**Complement C3 (C3), Mus musculus (entries 1 to 257 of 515)**

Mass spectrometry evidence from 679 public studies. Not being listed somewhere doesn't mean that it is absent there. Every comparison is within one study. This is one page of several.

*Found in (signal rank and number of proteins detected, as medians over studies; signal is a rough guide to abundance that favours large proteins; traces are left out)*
- synovial fluid; #2 of 2000 (1 study)
- efferent mesenteric lymph; #3 of 350 (1 study)
- urinary catheter (Mus musculus with Enterococcus faecalis); #2 of 140 (1 study)
- afferent mesenteric lymph; #4 of 330 (1 study)
- ascites; #16 of 1500 (2 studies, 14 to 17)
- bronchoalveolar lavage fluid; #8 of 320 (5 studies, 5 to 17)
- peritoneal fluid; #6 of 160 (1 study)
- blood serum; #9 of 350 (7 studies, 2 to 20)
- bone marrow neutrophils; #42 of 3400 (3 studies, 33 to 74)
- blood plasma; #16 of 450 (20 studies, middle half 10 to 19)
- cerebrospinal fluid; #24 of 900 (8 studies, middle half 14 to 36)
- abscess interface (Mus musculus with Staphylococcus aureus); #44 of 2200 (1 study)
- cecal submucosal edema; #44 of 2100 (1 study)
- lung neutrophils; #64 of 4000 (2 studies, 34 to 93)
- lung tumor; #71 of 5000 (2 studies, 39 to 100)
- calvaria; #68 of 4600 (1 study)
- diaphragm; #79 of 6100 (1 study)
- blood plasma (Mus musculus with Candida albicans); #24 of 450 (1 study)
- kidney abscess (Mus musculus with Staphylococcus aureus); #57 of 2100 (1 study)
- seminal vesicle; #30 of 560 (1 study)
- lung fibroblasts; #110 of 7100 (1 study)
- primary myoblasts; #110 of 6000 (1 study)
- gonadal white adipose tissue; #45 of 1000 (1 study)
- subcutaneous white adipose tissue; #110 of 6100 (3 studies, 110 to 150)
- periodontal ligament; #33 of 500 (1 study)
- kidney (Mus musculus with Mouse kidney parvovirus); #74 of 2100 (1 study)
- gonadal adipose tissue; #130 of 6400 (1 study)
- tenocytes; #130 of 6200 (1 study)
- Hoxb8-FL cells; #89 of 2600 (1 study)
- forearm bone; #140 of 6400 (1 study)
- pelvis; #140 of 6100 (1 study)
- epididymal white adipose tissue; #130 of 5500 (4 studies, 79 to 420)
- mammary xenograft tumor (Homo sapiens with Mus musculus); #160 of 8100 (1 study)
- blood myeloid cells; #160 of 6000 (1 study)
- submandibular gland; #130 of 3900 (1 study)
- sublingual gland; #140 of 3900 (1 study)
- brain interstitial fluid; #52 of 510 (1 study)
- amniotic fluid; #55 of 530 (1 study)
- aortic arch; #110 of 1700 (3 studies, 48 to 1200)
- heart infarct border zone; #140 of 2900 (1 study)
- left atrium; #200 of 5300 (2 studies, 60 to 330)
- urine; #70 of 620 (4 studies, 15 to 200)
- right atrium; #210 of 5500 (2 studies, 50 to 370)
- back skin; #170 of 3600 (1 study)
- saliva; #160 of 2700 (1 study)
- neuroblastoma tumor; #280 of 8200 (2 studies, 260 to 300)
- lung; #220 of 5000 (22 studies, middle half 61 to 410)
- sciatic nerve; #240 of 5500 (6 studies, 47 to 470)
- myeloid-derived suppressor cells; #60 of 340 (1 study)
- femur; #200 of 3700 (2 studies, 180 to 220)
- kidney glomerulus; #310 of 8800 (1 study)
- alveolar macrophages; #210 of 4000 (1 study)
- rectus femoris muscle; #170 of 2700 (1 study)
- testis; #250 of 5200 (9 studies, middle half 150 to 560)
- adipose tissue; #280 of 6500 (1 study)
- subcutaneous adipose tissue; #290 of 6200 (2 studies, 180 to 410)
- Hoxb8-derived neutrophils; #240 of 3900 (1 study)
- left ventricle; #260 of 4600 (7 studies, 160 to 780)
- hepatocellular carcinoma tumor; #130 of 1100 (1 study)
- cornea; #130 of 1000 (2 studies, 69 to 190)
- Hepa 1-6 cells; #360 of 7800 (1 study)
- visceral adipose tissue; #330 of 6300 (2 studies, 300 to 370)
- muscle satellite cells; #220 of 2700 (1 study)
- muscle; #200 of 2200 (2 studies, 190 to 210)
- paw skin; #360 of 6900 (2 studies, 180 to 540)
- lineage-negative bone marrow cells; #290 of 4000 (1 study)
- bone marrow; #240 of 2600 (5 studies, 100 to 430)
- kidney; #330 of 5100 (27 studies, middle half 190 to 750)
- aorta; #240 of 2800 (6 studies, 110 to 610)
- heart left ventricle; #230 of 2500 (8 studies, middle half 140 to 370)
- ovary; #390 of 6900 (2 studies, 97 to 680)
- bone marrow monocytes; #310 of 4100 (1 study)
- reprogrammed hepatocytes; #300 of 3800 (1 study)
- glomeruli; #480 of 9700 (1 study)
- cecal contents (microbial community with Mus musculus); #210 of 1800 (1 study)
- flexor digitorum brevis muscle; #200 of 1700 (1 study)
- tendon; #270 of 3000 (2 studies, 230 to 320)
- liver; #330 of 4400 (98 studies, middle half 130 to 570)
- heart; #300 of 3400 (37 studies, middle half 170 to 460)
- cerebral microvessels; #250 of 2300 (1 study)
- peripheral nerve; #290 of 2900 (1 study)
- preosteoclasts; #420 of 5600 (1 study)
- skin fibroblasts; #430 of 5400 (1 study)
- cochlea; #210 of 1300 (1 study)
- bone marrow inflammatory monocytes; #480 of 6700 (1 study)
- spleen; #500 of 7000 (10 studies, middle half 130 to 870)
- skeletal muscle; #340 of 3200 (17 studies, middle half 240 to 700)
- right ventricle; #440 of 4800 (4 studies, 200 to 880)
- small mesenteric artery; #210 of 1100 (1 study)
- liver endothelial cells; #420 of 4100 (1 study)
- thoracic aorta; #430 of 4400 (2 studies, 170 to 700)
- monocytic MDSCs; #290 of 1900 (1 study)
- bone marrow-derived macrophages (Mus musculus with Mycobacterium avium); #320 of 2100 (1 study)
- colon (Mus musculus with Citrobacter rodentium); #480 of 4700 (1 study)
- triceps brachii muscle; #320 of 2000 (1 study)
- embryo head; #620 of 7400 (1 study)
- cornea (Mus musculus with Homo sapiens); #210 of 830 (1 study)
- skin; #380 of 2600 (4 studies, 86 to 1600)
- reticulocytes; #370 of 2500 (1 study)
- soleus muscle; #440 of 3500 (8 studies, middle half 260 to 630)
- oral lavage; #110 of 200 (1 study)
- dorsal root ganglion; #680 of 7900 (3 studies, 470 to 1000)
- proximal colon; #620 of 5900 (1 study)
- cecum; #530 of 4200 (1 study)
- brown adipose tissue; #530 of 3800 (12 studies, middle half 120 to 720)
- back skin dermis; #380 of 1900 (1 study)
- peritoneal exudate cells; #650 of 4700 (1 study)
- hepatocytes; #680 of 5300 (4 studies, 110 to 1500)
- distal colon; #760 of 6000 (1 study)
- forepaw; #590 of 3500 (1 study)
- colon; #590 of 3400 (11 studies, middle half 320 to 870)
- orthotopic ovarian tumor; #310 of 930 (1 study)
- alveolar type 2 cells; #640 of 3700 (1 study)
- stomach; #920 of 7700 (3 studies, 670 to 1900)
- large intestine; #900 of 7300 (1 study)
- hippocampal graft (Homo sapiens with Mus musculus); #920 of 7600 (1 study)
- ear dermis; #470 of 2000 (1 study)
- colonic mucus; #430 of 1500 (1 study)
- skeletal muscle endothelial cells; #310 of 810 (1 study)
- kidney cortex; #460 of 1700 (2 studies, 65 to 860)
- thalamus; #1100 of 8800 (1 study)
- pancreatic islets; #960 of 7200 (4 studies, 69 to 2400)
- cortical thymic epithelial cells; #620 of 2900 (1 study)
- colon epithelium (Mus musculus with Citrobacter rodentium); #910 of 6300 (1 study)
- sperm; #760 of 4200 (3 studies, 420 to 1200)
- cardiomyocytes; #890 of 5800 (2 studies, 120 to 1700)
- bone marrow stromal cells; #330 of 800 (1 study)
- pancreas; #820 of 4800 (4 studies, 180 to 1600)
- LSK hematopoietic stem and progenitor cells; #460 of 1500 (1 study)
- small intestine; #930 of 6000 (2 studies, 790 to 1100)
- middle cerebral artery; #400 of 1100 (1 study)
- glomerulus; #790 of 4200 (5 studies, 230 to 4100)
- microglia; #1000 of 6700 (4 studies, 390 to 2600)
- thymus; #1100 of 7900 (2 studies, 1000 to 1200)
- EpH4 cells; #540 of 1800 (1 study)
- extensor digitorum longus muscle; #760 of 3400 (2 studies, 240 to 1300)
- cancer-associated fibroblasts; #1000 of 5500 (1 study)
- mesangial cells; #810 of 3500 (1 study)
- muscle-tendon junction; #800 of 3400 (1 study)
- prefrontal cortex; #1100 of 5600 (4 studies, 360 to 1600)
- hematopoietic stem cells; #1000 of 5100 (2 studies, 430 to 1600)
- colon epithelial cells; #1200 of 6800 (3 studies, 270 to 3100)
- spinal cord macrophages; #1300 of 8400 (1 study)
- bone marrow-derived macrophages; #1100 of 6200 (8 studies, middle half 800 to 1800)
- ileum; #580 of 1600 (3 studies, 270 to 740)
- intestine; #1100 of 6000 (4 studies, 180 to 3500)
- primary neurons; #1400 of 9200 (1 study)
- circle of Willis; #970 of 4000 (1 study)
- blood basophils; #950 of 3700 (1 study)
- brain endothelial cells; #1000 of 4300 (4 studies, 170 to 1900)
- peritoneal mast cells; #1100 of 4700 (1 study)
- oocytes; #940 of 3600 (5 studies, 780 to 3100)
- cortical GFP-negative cells; #1100 of 4700 (1 study)
- podocytes; #1200 of 5500 (2 studies, 870 to 1500)
- late 1-cell embryo; #1200 of 5200 (2 studies, 930 to 1400)
- brain; #1200 of 5600 (26 studies, middle half 850 to 2000)
- gastrocnemius muscle; #910 of 3100 (6 studies, 540 to 1600)
- AML cells; #1200 of 5600 (1 study)
- hippocampal slice culture; #700 of 1800 (1 study)
- jejunum; #1100 of 4500 (4 studies, 660 to 2000)
- gonadal white adipocytes; #1500 of 7600 (1 study)
- primary hepatocytes; #1200 of 4900 (2 studies, 740 to 1700)
- embryo; #1300 of 5400 (2 studies, 120 to 2500)
- LM3 cells; #1400 of 5800 (1 study)
- tear fluid; #590 of 1100 (1 study)
- tibialis anterior muscle; #820 of 2000 (3 studies, 720 to 920)
- spinal cord; #1100 of 3300 (5 studies, 530 to 1900)
- macrophages; #1400 of 5500 (2 studies, 480 to 2300)
- cortical cultures; #1200 of 4200 (1 study)
- late 2-cell embryo; #1400 of 5200 (2 studies, 1300 to 1500)
- bloodstream-form parasites (Trypanosoma brucei brucei with Mus musculus); #1400 of 5300 (1 study)
- feces; #610 of 990 (1 study)
- quadriceps muscle; #1100 of 3100 (3 studies, 340 to 1500)
- lung endothelial cells; #590 of 900 (1 study)
- cortical astrocytes; #690 of 1200 (1 study)
- MII oocytes; #1500 of 5200 (3 studies, 180 to 1900)
- peritoneal macrophages; #1700 of 6800 (1 study)
- superior mesenteric artery; #1100 of 2400 (1 study)
- prostate; #1200 of 3100 (2 studies, 750 to 1700)
- γδT17 cells; #1700 of 6100 (1 study)
- cerebral cortex; #1700 of 5800 (8 studies, middle half 1300 to 2500)
- skeletal muscle fibers; #890 of 1700 (2 studies, 560 to 1200)
- RAW264.7 cells; #1400 of 3800 (2 studies, 17 to 2800)
- kidney tubules; #1800 of 6100 (2 studies, 1300 to 2200)
- E0771 cells; #1800 of 6000 (1 study)
- fibroblasts; #1600 of 4800 (1 study)
- blood progenitor cells; #2100 of 8300 (1 study)
- aortic root; #1200 of 2400 (1 study)
- posterior presomitic mesoderm; #2100 of 7400 (1 study)
- morula; #1600 of 4300 (2 studies, 1300 to 1900)
- bone marrow-derived dendritic cells (Mus musculus with Murine coronavirus); #1300 of 2600 (1 study)
- splenic red pulp macrophages; #2000 of 6400 (1 study)
- CLU177 cells; #1600 of 4100 (1 study)
- 3T3-L1 adipocytes; #1200 of 2200 (1 study)
- C2C12 cells; #2100 of 6100 (2 studies, 1700 to 2600)
- gastric epithelial cells; #1900 of 4400 (1 study)
- intestinal crypts; #1700 of 3800 (2 studies, 1700 to 1800)
- glomerular endothelial cells; #1800 of 4000 (1 study)
- Th17 cells; #2300 of 6000 (1 study)
- hypothalamus; #2300 of 6000 (7 studies, 540 to 3600)
- olfactory bulb; #1800 of 3600 (3 studies, 930 to 4000)
- C2C12 myotubes; #1800 of 3800 (3 studies, 1400 to 2700)
- head; #2300 of 5800 (1 study)
- neocortex; #2200 of 5100 (1 study)
- cortical cultures (Mus musculus with Human alphaherpesvirus 1); #1900 of 4100 (1 study)
- bone marrow-derived dendritic cells; #1600 of 2900 (2 studies, 1500 to 1700)
- pulmonary artery smooth muscle cells; #1400 of 2200 (1 study)
- neural retina; #2400 of 6200 (2 studies, 1800 to 3000)
- osteoclasts; #1800 of 3400 (1 study)
- brainstem; #1800 of 3300 (1 study)
- cardiac outflow tract; #2500 of 6200 (1 study)
- nucleus accumbens; #2400 of 5400 (1 study)
- hippocampus; #2300 of 5000 (19 studies, middle half 1600 to 2800)
- CGR8 cells; #2600 of 6000 (1 study)
- retina; #2600 of 5900 (4 studies, 1100 to 3700)
- embryonic fibroblasts; #2700 of 6400 (5 studies, 280 to 4700)
- AML12 cells; #2600 of 5800 (2 studies, 1600 to 3600)
- embryonic stem cells; #2600 of 5700 (3 studies, 670 to 4700)
- small intestine epithelium; #2300 of 4200 (2 studies)
- J774A.1 cells; #2700 of 5900 (1 study)
- BV-2 cells; #2800 of 6200 (3 studies, 1600 to 3400)
- intestinal epithelial cells; #3100 of 7300 (1 study)
- hepatoma cells; #3400 of 8600 (1 study)
- nucleus pulposus; #2400 of 4300 (1 study)
- leukemia stem cells; #2900 of 6100 (2 studies, 1200 to 4600)
- cerebellum; #2500 of 4500 (6 studies, 630 to 3700)
- frontal cortex; #2800 of 5400 (2 studies, 1300 to 4200)
- cytotoxic T cells; #3000 of 6100 (2 studies, 1400 to 4600)
- liver sinusoidal endothelial cells; #3100 of 6500 (1 study)
- anterior presomitic mesoderm; #3400 of 7500 (1 study)
- ventral tegmental area; #2200 of 3200 (1 study)
- astrocytes; #3100 of 6100 (1 study)
- marginal zone B cells; #2900 of 4900 (1 study)
- splenic marginal zone B cells; #2900 of 4900 (1 study)
- somites; #3700 of 7500 (1 study)
- fetal liver HSPCs; #2600 of 3800 (1 study)
- CD8+ T cells; #3600 of 7100 (3 studies, 1400 to 5100)
- T-cell blasts; #2900 of 4100 (1 study)
- cortex; #3300 of 5400 (2 studies, 2600 to 4100)
- liver-recruited macrophages; #3200 of 4600 (1 study)
- MIN6 cells; #4300 of 8300 (1 study)
- MEF cells; #3400 of 5100 (1 study)
- striatum; #4100 of 7200 (2 studies, 3800 to 4300)
- CD4+ T cells; #4300 of 7400 (3 studies, 1000 to 4700)
- cortical neurons; #4400 of 6900 (1 study)
- small cell lung cancer cells; #4000 of 5700 (1 study)
- forebrain; #4600 of 7600 (1 study)
- mast cells; #4400 of 6600 (1 study)
- IMG microglial cells; #5200 of 8300 (1 study)

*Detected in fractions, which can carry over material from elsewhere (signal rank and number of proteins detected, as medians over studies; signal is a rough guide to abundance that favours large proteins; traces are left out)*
- primary hepatocytes, culture medium; #1 of 2900 (1 study)
- reprogrammed hepatocytes, culture medium; #1 of 1700 (1 study)
- bone marrow-derived macrophages, extracellular vesicles; #3 of 830 (1 study)
- cortical cultures, culture medium; #6 of 2500 (1 study)
- brain endothelial cells, culture medium; #6 of 2000 (1 study)
- spleen macrophages, culture medium; #3 of 280 (1 study)
- AML12 cells, extracellular vesicles; #3 of 240 (1 study)
- 3T3-J2 fibroblasts, culture medium; #7 of 1100 (1 study)